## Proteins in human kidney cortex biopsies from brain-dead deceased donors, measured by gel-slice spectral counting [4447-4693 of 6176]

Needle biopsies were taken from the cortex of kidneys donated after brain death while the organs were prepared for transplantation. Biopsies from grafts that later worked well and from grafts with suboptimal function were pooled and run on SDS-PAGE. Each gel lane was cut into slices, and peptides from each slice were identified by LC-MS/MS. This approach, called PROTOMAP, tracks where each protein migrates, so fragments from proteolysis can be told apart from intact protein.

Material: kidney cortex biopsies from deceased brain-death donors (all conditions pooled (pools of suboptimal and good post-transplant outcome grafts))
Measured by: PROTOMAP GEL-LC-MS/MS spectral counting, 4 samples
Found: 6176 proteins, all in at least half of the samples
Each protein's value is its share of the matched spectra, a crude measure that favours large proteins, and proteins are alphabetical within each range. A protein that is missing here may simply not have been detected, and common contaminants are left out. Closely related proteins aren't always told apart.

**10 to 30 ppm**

| symbol | protein |
| --- | --- |
| ACACA | Acetyl-CoA carboxylase 1 |
| ADNP | Activity-dependent neuroprotector homeobox protein |
| AGFG2 | Arf-GAP domain and FG repeat-containing protein 2 |
| AK6 | Adenylate kinase isoenzyme 6 |
| ALG13 | UDP-N-acetylglucosamine transferase subunit ALG13 |
| AMFR | E3 ubiquitin-protein ligase AMFR |
| AP3M2 | AP-3 complex subunit mu-2 |
| APBB1 | Amyloid beta precursor protein binding family B member 1 |
| APOC2 | Apolipoprotein C-II |
| APOC3 | Apolipoprotein C-III |
| ARB2A | Cotranscriptional regulator ARB2A |
| ARHGEF11 | Rho guanine nucleotide exchange factor 11 |
| ARHGEF40 | Rho guanine nucleotide exchange factor 40 |
| ARMH3 | Armadillo-like helical domain-containing protein 3 |
| ATP6AP2 | Renin receptor |
| ATP6V0D2 | V-type proton ATPase subunit d 2 |
| AVL9 | Late secretory pathway protein AVL9 homolog |
| B4GALT1 | Beta-1,4-galactosyltransferase 1 |
| BAG5 | BAG family molecular chaperone regulator 5 |
| BBS2 | BBSome complex member BBS2 |
| BID | BH3-interacting domain death agonist |
| BOLA3 | BolA-like protein 3 |
| C11orf68 | UPF0696 protein C11orf68 |
| C11orf98 | Uncharacterized protein C11orf98 |
| C18orf32 | UPF0729 protein C18orf32 |
| C1orf50 | Uncharacterized protein C1orf50 |
| CBFA2T3 | Protein CBFA2T3 |
| CBFB | Core-binding factor subunit beta |
| CDC23 | Cell division cycle protein 23 homolog |
| CDC40 | Pre-mRNA-processing factor 17 |
| CDC42EP4 | Cdc42 effector protein 4 |
| CDK4 | Cyclin-dependent kinase 4 |
| CDV3 | Protein CDV3 homolog |
| CEP170 | Centrosomal protein of 170 kDa |
| CHCHD2 | Coiled-coil-helix-coiled-coil-helix domain-containing protein 2 |
| CHMP4C | Charged multivesicular body protein 4c |
| CLDN8 | Claudin-8 |
| CLN6 | Ceroid-lipofuscinosis neuronal protein 6 |
| CLUAP1 | Clusterin-associated protein 1 |
| CMC2 | COX assembly mitochondrial protein 2 homolog |
| CMTM4 | CKLF-like MARVEL transmembrane domain-containing protein 4 |
| CNOT3 | CCR4-NOT transcription complex subunit 3 |
| CNPY4 | Protein canopy homolog 4 |
| CPN2 | Carboxypeptidase N subunit 2 |
| CR1 | Complement receptor type 1 |
| CRTAP | Cartilage-associated protein |
| CSTF2T | Cleavage stimulation factor subunit 2 tau variant |
| DCTPP1 | dCTP pyrophosphatase 1 |
| DDX3Y | ATP-dependent RNA helicase DDX3Y |
| DHRS3 | Short-chain dehydrogenase/reductase 3 |
| DHX38 | Pre-mRNA-splicing factor ATP-dependent RNA helicase PRP16 |
| DMXL2 | DmX-like protein 2 |
| DNAAF5 | Dynein axonemal assembly factor 5 |
| DNAJC12 | DnaJ homolog subfamily C member 12 |
| DNAJC17 | DnaJ homolog subfamily C member 17 |
| DNM1 | Dynamin-1 |
| DPCD | Protein DPCD |
| DPM3 | Dolichol-phosphate mannosyltransferase subunit 3 |
| DR1 | Protein Dr1 |
| EIF4EBP2 | Eukaryotic translation initiation factor 4E-binding protein 2 |
| EIF4G3 | Eukaryotic translation initiation factor 4 gamma 3 |
| EML1 | Echinoderm microtubule-associated protein-like 1 |
| ESRP2 | Epithelial splicing regulatory protein 2 |
| EXOSC1 | Exosome complex component CSL4 |
| F12 | Coagulation factor XII |
| FADD | FAS-associated death domain protein |
| FAM169A | Soluble lamin-associated protein of 75 kDa |
| FAM83H | Protein FAM83H |
| FBXL8 | F-box/LRR-repeat protein 8 |
| FBXO17 | F-box only protein 17 |
| FBXO3 | F-box only protein 3 |
| FKBP7 | Peptidyl-prolyl cis-trans isomerase FKBP7 |
| GDE1 | Glycerophosphodiester phosphodiesterase 1 |
| GGPS1 | Geranylgeranyl pyrophosphate synthase |
| GNL3L | Guanine nucleotide-binding protein-like 3-like protein |
| GOLGA1 | Golgin subfamily A member 1 |
| GOLPH3L | Golgi phosphoprotein 3-like |
| GTF2A2 | Transcription initiation factor IIA subunit 2 |
| GUCY1B1 | Guanylate cyclase soluble subunit beta-1 |
| HABP2 | Factor VII-activating protease |
| HAT1 | Histone acetyltransferase type B catalytic subunit |
| HDAC2 | Histone deacetylase 2 |
| HGH1 | Protein HGH1 homolog |
| HINT3 | Adenosine 5'-monophosphoramidase HINT3 |
| HS2ST1 | Heparan sulfate 2-O-sulfotransferase 1 |
| HSDL1 | Inactive hydroxysteroid dehydrogenase-like protein 1 |
| ICMT | Protein-S-isoprenylcysteine O-methyltransferase |
| IGKV1-39 | Immunoglobulin kappa variable 1-39 |
| IGKV3D-11 | Immunoglobulin kappa variable 3D-11 |
| IGLV2-14 | Immunoglobulin lambda variable 2-14 |
| IGLV3-19 | Immunoglobulin lambda variable 3-19 |
| IGLV7-43 | Immunoglobulin lambda variable 7-43 |
| IKBIP | Inhibitor of nuclear factor kappa-B kinase-interacting protein |
| INPP5A | Inositol polyphosphate-5-phosphatase A |
| IPO11 | Importin-11 |
| IPO13 | Importin-13 |
| IRAK4 | Interleukin-1 receptor-associated kinase 4 |
| IRF2BP1 | Interferon regulatory factor 2-binding protein 1 |
| JAK1 | Tyrosine-protein kinase JAK1 |
| KIAA0319L | Dyslexia-associated protein KIAA0319-like protein |
| KIF14 | Kinesin-like protein KIF14 |
| KIF7 | Kinesin-like protein KIF7 |
| KIFAP3 | Kinesin-associated protein 3 |
| KMT2D | Histone-lysine N-methyltransferase 2D |
| KPNA1 | Importin subunit alpha-5 |
| LARP4 | La-related protein 4 |
| LIG3 | DNA ligase 3 |
| LIMD1 | LIM domain-containing protein 1 |
| LRCH4 | Leucine-rich repeat and calponin homology domain-containing protein 4 |
| LRRFIP2 | Leucine-rich repeat flightless-interacting protein 2 |
| LYN | Tyrosine-protein kinase Lyn |
| LYRM1 | LYR motif-containing protein 1 |
| LYRM7 | Complex III assembly factor LYRM7 |
| MANBA | Beta-mannosidase |
| MED20 | Mediator of RNA polymerase II transcription subunit 20 |
| MEF2C | Myocyte-specific enhancer factor 2C |
| MEMO1 | Protein MEMO1 |
| MEPCE | 7SK snRNA methylphosphate capping enzyme |
| METTL1 | tRNA (guanine-N(7)-)-methyltransferase |
| METTL17 | Ribosome assembly protein METTL17, mitochondrial |
| MICALL2 | MICAL-like protein 2 |
| MIEF1 | Mitochondrial ribosome and complex I assembly factor AltMIEF1 |
| MINDY3 | Ubiquitin carboxyl-terminal hydrolase MINDY-3 |
| MNDA | Myeloid cell nuclear differentiation antigen |
| MRPL10 | Large ribosomal subunit protein uL10m |
| MRPL54 | Large ribosomal subunit protein mL54 |
| MRPL57 | Large ribosomal subunit protein mL63 |
| MVB12A | Multivesicular body subunit 12A |
| MYCBP | c-Myc-binding protein |
| MYL6B | Myosin light chain 6B |
| MZB1 | Marginal zone B- and B1-cell-specific protein |
| NCOA7 | Nuclear receptor coactivator 7 |
| NDUFAF8 | NADH dehydrogenase [ubiquinone] 1 alpha subcomplex assembly factor 8 |
| NGEF | Ephexin-1 |
| NMES1 | Normal mucosa of esophagus-specific gene 1 protein |
| NOP9 | Nucleolar protein 9 |
| NUB1 | NEDD8 ultimate buster 1 |
| NUP43 | Nucleoporin Nup43 |
| OAS3 | 2'-5'-oligoadenylate synthase 3 |
| ODR4 | Protein odr-4 homolog |
| PAM16 | Mitochondrial import inner membrane translocase subunit TIM16 |
| PAX8 | Paired box protein Pax-8 |
| PAXBP1 | PAX3- and PAX7-binding protein 1 |
| PCNT | Pericentrin |
| PDK1 | [Pyruvate dehydrogenase (acetyl-transferring)] kinase isozyme 1, mitochondrial |
| PDLIM3 | PDZ and LIM domain protein 3 |
| PIP4K2B | Phosphatidylinositol 5-phosphate 4-kinase type-2 beta |
| PIP4P1 | Type 1 phosphatidylinositol 4,5-bisphosphate 4-phosphatase |
| PIP5K1C | Phosphatidylinositol 4-phosphate 5-kinase type-1 gamma |
| PKN1 | Serine/threonine-protein kinase N1 |
| PLPP1 | Phospholipid phosphatase 1 |
| POLR2I | DNA-directed RNA polymerase II subunit RPB9 |
| PON1 | Serum paraoxonase/arylesterase 1 |
| PPP1R14B | Protein phosphatase 1 regulatory subunit 14B |
| PPP2R5C | Serine/threonine-protein phosphatase 2A 56 kDa regulatory subunit gamma isoform |
| PRKCZ | Protein kinase C zeta type |
| PRPF39 | Pre-mRNA-processing factor 39 |
| PRUNE1 | Exopolyphosphatase PRUNE1 |
| PSMG1 | Proteasome assembly chaperone 1 |
| PTGIS | Prostacyclin synthase |
| PTPN3 | Tyrosine-protein phosphatase non-receptor type 3 |
| PTPRS | Receptor-type tyrosine-protein phosphatase S |
| PTTG1IP | Pituitary tumor-transforming gene 1 protein-interacting protein |
| PYURF | Protein preY, mitochondrial |
| QRSL1 | Glutamyl-tRNA(Gln) amidotransferase subunit A, mitochondrial |
| RAB11A | Ras-related protein Rab-11A |
| RAC2 | Ras-related C3 botulinum toxin substrate 2 |
| RBFOX1 | RNA binding protein fox-1 homolog 1 |
| RBM10 | RNA-binding protein 10 |
| RBM26 | RNA-binding protein 26 |
| RFC5 | Replication factor C subunit 5 |
| RFX5 | DNA-binding protein RFX5 |
| RGL3 | Ral guanine nucleotide dissociation stimulator-like 3 |
| RGS10 | Regulator of G-protein signaling 10 |
| RNF7 | RING-box protein 2 |
| RPP30 | Ribonuclease P protein subunit p30 |
| RPS4Y1 | Small ribosomal subunit protein eS4, Y isoform 1 |
| RRP1 | Ribosomal RNA processing protein 1 homolog A |
| SAA4 | Serum amyloid A-4 protein |
| SAMD4B | Protein Smaug homolog 2 |
| SAMD9 | Sterile alpha motif domain-containing protein 9 |
| SBSPON | Somatomedin-B and thrombospondin type-1 domain-containing protein |
| SCD5 | Stearoyl-CoA desaturase 5 |
| SDHAF2 | Succinate dehydrogenase assembly factor 2, mitochondrial |
| SEH1L | Nucleoporin SEH1 |
| SEPTIN4 | Septin-4 |
| SERPINA4 | Kallistatin |
| SERPINA6 | Corticosteroid-binding globulin |
| SH3BP4 | SH3 domain-binding protein 4 |
| SH3GL2 | Endophilin-A1 |
| SHROOM2 | Protein Shroom2 |
| SIPA1 | Signal-induced proliferation-associated protein 1 |
| SIRT2 | NAD-dependent protein deacetylase sirtuin-2 |
| SLC25A19 | Mitochondrial thiamine pyrophosphate carrier |
| SLC30A1 | Proton-coupled zinc antiporter SLC30A1 |
| SLIT2 | Slit homolog 2 protein |
| SPECC1L | Cytospin-A |
| SPG21 | Maspardin |
| SPHK2 | Sphingosine kinase 2 |
| SRSF5 | Serine/arginine-rich splicing factor 5 |
| STX16 | Syntaxin-16 |
| SVEP1 | Sushi, von Willebrand factor type A, EGF and pentraxin domain-containing protein 1 |
| SYNGR1 | Synaptogyrin-1 |
| SYNRG | Synergin gamma |
| TAF6 | Transcription initiation factor TFIID subunit 6 |
| TATDN3 | Deoxyribonuclease TATDN3 |
| TBCEL | Tubulin-specific chaperone cofactor E-like protein |
| TCAF1 | TRPM8 channel-associated factor 1 |
| TCEAL4 | Transcription elongation factor A protein-like 4 |
| TLE3 | Transducin-like enhancer protein 3 |
| TLR2 | Toll-like receptor 2 |
| TMEM141 | Transmembrane protein 141 |
| TMEM160 | Transmembrane protein 160 |
| TMEM177 | Transmembrane protein 177 |
| TMEM41B | Transmembrane protein 41B |
| TMUB1 | Transmembrane and ubiquitin-like domain-containing protein 1 |
| TOM1L1 | TOM1-like protein 1 |
| TOMM40L | Mitochondrial import receptor subunit TOM40B |
| TRAPPC13 | Trafficking protein particle complex subunit 13 |
| TRIP4 | Activating signal cointegrator 1 |
| TSC22D4 | TSC22 domain family protein 4 |
| TSPAN3 | Tetraspanin-3 |
| TTC1 | Tetratricopeptide repeat protein 1 |
| TTC21B | Tetratricopeptide repeat protein 21B |
| TUBGCP3 | Gamma-tubulin complex component 3 |
| TXNDC9 | Thioredoxin domain-containing protein 9 |
| UBAC1 | Ubiquitin-associated domain-containing protein 1 |
| UBE2R2 | Ubiquitin-conjugating enzyme E2 R2 |
| UBFD1 | Ubiquitin domain-containing protein UBFD1 |
| UBTD1 | Ubiquitin domain-containing protein 1 |
| UBXN7 | UBX domain-containing protein 7 |
| UGT8 | 2-hydroxyacylsphingosine 1-beta-galactosyltransferase |
| UQCC1 | Ubiquinol-cytochrome c reductase complex assembly factor 1 |
| UQCC5 | Ubiquinol-cytochrome c reductase complex assembly factor 5 |
| URGCP | Up-regulator of cell proliferation |
| USP6NL | USP6 N-terminal-like protein |
| VPS41 | Vacuolar protein sorting-associated protein 41 homolog |
| WASHC2C | WASH complex subunit 2C |
| WDFY3 | WD repeat and FYVE domain-containing protein 3 |
| YBX3 | Y-box-binding protein 3 |
| YIPF5 | Protein YIPF5 |
| ZBTB40 | Zinc finger and BTB domain-containing protein 40 |
| ZC3HC1 | Zinc finger C3HC-type protein 1 |
| ZER1 | Protein zer-1 homolog |
| ZHX2 | Zinc fingers and homeoboxes protein 2 |
| ZPR1 | Zinc finger protein ZPR1 |
| ZSWIM8 | Zinc finger SWIM domain-containing protein 8 |